## Gallus gallus XP_040513098.1 rRNA 2'-O-methyltransferase fibrillarin isoform X1

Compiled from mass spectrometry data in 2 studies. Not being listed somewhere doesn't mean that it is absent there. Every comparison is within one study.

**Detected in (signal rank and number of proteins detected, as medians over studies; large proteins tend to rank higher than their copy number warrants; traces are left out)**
- upper beak epithelium — rank 530 of 1500 (1 study)
- egg tooth — rank 560 of 1400 (1 study)
- DF-1 cells (Gallus gallus with Infectious bursal disease virus) — rank 1200 of 2900 (1 study)
- DF-1 cells — rank 1400 of 2800 (1 study)